== CAR2 (Ornithine aminotransferase), Saccharomyces cerevisiae ==

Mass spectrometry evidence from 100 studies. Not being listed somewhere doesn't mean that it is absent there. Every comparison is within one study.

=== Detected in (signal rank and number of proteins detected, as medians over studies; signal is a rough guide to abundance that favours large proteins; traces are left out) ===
meiotic cells — rank 100 of 2600 (1 study)
cultured cells — rank 380 of 2800 (88 studies, middle half 280 to 680)
colonies — rank 540 of 2500 (1 study)

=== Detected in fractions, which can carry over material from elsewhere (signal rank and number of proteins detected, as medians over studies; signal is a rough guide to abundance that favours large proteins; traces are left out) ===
cultured cells, soluble fraction — rank 240 of 1900 (2 studies, 240 to 250)
cultured cells, insoluble fraction — rank 380 of 3300 (1 study)
cultured cells, mitochondria — rank 700 of 2800 (1 study)
cultured cells, nucleus — rank 850 of 3400 (1 study)

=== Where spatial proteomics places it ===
cytosol — yeast cells

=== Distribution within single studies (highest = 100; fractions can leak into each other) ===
fractions of cultured cells: whole 100, crude membranes 50, carbonate-washed membranes 23, ER membranes, Rtn1 immunoisolation 19
fractions of cultured cells: 50 kDa filter retentate 100, 100 kDa filter retentate 62, 30 kDa filter retentate 6
fractions of cultured cells: cytosol 100, 12,000 g pellet 12, 6,000 g pellet 9, 3,000 g pellet 9, down to 78,000 g pellet 5

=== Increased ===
tunicamycin (4 h) vs untreated, in wild-type Saccharomyces cerevisiae cells grown in SCD medium: 3.4× (n=4)
rpn4 deletion vs wild type, both untreated, in wild-type Saccharomyces cerevisiae cells grown in SCD medium: 4.2× (n=4)
heat stress 37 °C for 30 min vs 25 °C, both with bortezomib, in Saccharomyces cerevisiae cells in culture, treated with bortezomib: 1.6× (n=3)
replicatively aged vs young cells, both in normal 2% dextrose, in whole-cell extracts of Saccharomyces cerevisiae cells sorted by replicative age: 5.5× (n=3)
37 °C for 60 min vs 25 °C, wild type, in Saccharomyces cerevisiae cells: 7.7× (n=2)
42 °C for 60 min vs 25 °C, Hsf1-depleted Msn2/4-deleted cells, in Saccharomyces cerevisiae cells: quantified only in Mutant pellet 42C (n=3)
37 °C for 60 min vs 25 °C, Hsf1-depleted Msn2/4-deleted cells, in Saccharomyces cerevisiae cells: 1.9× (n=3)
42 °C for 30 min vs 25 °C, control strain, in Saccharomyces cerevisiae anchor-away strain cells: 9.7× (n=3); this study has 2 more such comparisons
5 h vs 0 h in sporulation medium, in diploid SK1 budding yeast cells: 2.8× (n=3)
10 h vs 0 h in sporulation medium, in diploid SK1 budding yeast cells: 3× (n=3)
heat stress (39 C) vs unstressed, in formaldehyde cross-linked total lysate (low-speed clarified) of Saccharomyces cerevisiae cells expressing Myc-tagged Tpk3: 2.1× (n=3)
heat stress (39 C) vs unstressed, supernatant fraction, in high-speed sedimentation fractions of cross-linked lysate of Saccharomyces cerevisiae cells expressing Myc-tagged Tpk3: 1.8× (n=3)
desiccated and rehydrated soluble fraction vs total lysate, in clarified lysate of Saccharomyces cerevisiae BY4742 cells from log-phase culture: 1.7× (n=3)
8 mM DTT (2 h) vs untreated, in whole-cell homogenate of Saccharomyces cerevisiae (strain SSY122) cells grown in SCD medium: 2.5× (n=3)
2 ug/ml tunicamycin (3 h) vs untreated, in whole-cell homogenate of Saccharomyces cerevisiae (strain SSY122) cells grown in SCD medium: 2.6× (n=3)
ethanol vs glucose as carbon source, wild type, in Saccharomyces cerevisiae cells: 230× (n=4)
prior heat shock vs no heat shock, 1 h glucose starvation, in haploid Saccharomyces cerevisiae cells grown in SCD medium: 1.9× (n=4)

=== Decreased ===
nitrogen limitation (C/N 30) vs carbon limitation, in Saccharomyces cerevisiae chemostat cultures at dilution rate 0.2 per hour: 1.8× (n=2)
nitrogen limitation (C/N 50) vs carbon limitation, in Saccharomyces cerevisiae chemostat cultures at dilution rate 0.2 per hour: 2.3× (n=2)
nitrogen limitation (C/N 115) vs carbon limitation, in Saccharomyces cerevisiae chemostat cultures at dilution rate 0.2 per hour: 3.2× (n=2)
NatA knockout vs wild type, both grown on glycerol, in BY4741 yeast cells: 1.5× (n=3)
10 mM 3-AT (15 min) vs untreated, monosome fraction, in sucrose gradient fractions of formaldehyde-crosslinked cytoplasmic extracts from Saccharomyces cerevisiae BY4741 cells: 2× (n=4)
GC7 vs no GC7, both in wild type under 6 h nitrogen starvation, in Saccharomyces cerevisiae BY4741 yeast cells: 1.5× (n=4)
spe1 deletion vs wild type, both under 6 h nitrogen starvation, in Saccharomyces cerevisiae BY4741 yeast cells: 2× (n=4)
ubc4 deletion vs wild type, in exponentially growing Saccharomyces cerevisiae W303 cells in YEPD medium at 25 °C: 1.4× (n=3)
tif51A-3 eIF5A mutant vs wild-type, both at 25°C, in Saccharomyces cerevisiae BY4741 cells grown in YPD: 2× (n=3)
atg13 deletion vs wild type, both under nitrogen starvation, in Saccharomyces cerevisiae W303-derived yeast cells: 1.7× (n=3)
atg13 pho81 double deletion vs wild type, both under nitrogen starvation, in Saccharomyces cerevisiae W303-derived yeast cells: 1.6× (n=3)

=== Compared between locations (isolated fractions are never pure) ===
Elo3-isolated ER membranes vs whole cell lysate, in Saccharomyces cerevisiae cells expressing Elo3 bait grown in SCD complete medium: 3.5× lower (n=3)
Rtn1-isolated ER membranes vs whole cell lysate, in Saccharomyces cerevisiae cells expressing Rtn1 bait grown in SCD complete medium: 3× lower (n=3)

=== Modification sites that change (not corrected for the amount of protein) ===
S2 phosphorylation (P07991): rapamycin for 1 h vs untreated, in npr1 deletion cells, in Saccharomyces cerevisiae cells grown in synthetic dextrose complete medium: 1.7× higher (n=3)